## Succinyl-diaminopimelate desuccinylase (dapE), Pseudomonas aeruginosa [Q9I4H5]

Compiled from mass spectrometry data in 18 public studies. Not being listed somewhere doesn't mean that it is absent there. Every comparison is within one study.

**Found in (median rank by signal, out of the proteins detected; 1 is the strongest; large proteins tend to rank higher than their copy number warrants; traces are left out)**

cultured cells (Pseudomonas aeruginosa with Pseudomonas phage phiKZ) | rank 890 of 3000 (2 studies, 800 to 980)
pellicle biofilm | rank 750 of 1800 (1 study)
cultured cells | rank 1200 of 2700 (16 studies, middle half 1000 to 1500)
intracellular in epithelial cells (Pseudomonas aeruginosa with Homo sapiens) | rank 2000 of 4200 (1 study)

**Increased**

Pseudomonas aeruginosa UCBPP-PA14 cells in MOPS minimal medium; nutrient-replete growth vs 48 h nitrogen starvation: 2.9x (n=4)

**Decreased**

Pseudomonas aeruginosa PA14 liquid cultures; 10 h vs 1 h of growth: 1.7x (n=4)